# Arabidopsis thaliana At2g25670, (thale cress) hypothetical protein

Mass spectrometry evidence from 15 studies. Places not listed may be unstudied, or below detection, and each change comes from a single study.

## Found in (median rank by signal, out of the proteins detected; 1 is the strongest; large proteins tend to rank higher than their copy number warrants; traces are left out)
* mature pollen  #780 of 3700 (1 study)
* embryo  #630 of 1900 (1 study)
* whole plant  #2300 of 6500 (3 studies, 1100 to 4100)
* leaf  #2200 of 3700 (2 studies, 1700 to 2600)
* seedling  #2700 of 5400 (6 studies, 1300 to 3800)
* root  #3100 of 4800 (1 study)
* seed  #5000 of 7800 (1 study)

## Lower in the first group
* leaves of 5-week-old Arabidopsis thaliana Col-0 plants | 8 h high light vs normal light | 2.4× (n=4)
* Arabidopsis thaliana Col-0 plants | nitrogen starvation vs control with nitrogen | 5× (n=4)
* Arabidopsis thaliana plants | nitrogen starvation vs control with nitrogen, in atg5 knockout | 5.3× (n=4)
* Arabidopsis thaliana plants | nitrogen starvation vs control with nitrogen, in atg7 knockout | 4.8× (n=4)
* Arabidopsis thaliana plants | nitrogen starvation vs control with nitrogen, in atg8 nine-gene mutant | 5.1× (n=4)

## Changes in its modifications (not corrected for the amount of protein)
* T256 phosphorylation (AT2G25670): Arabidopsis thaliana suspension cell cultures | phosphite vs phosphate-starved | 4.5× lower (n=3)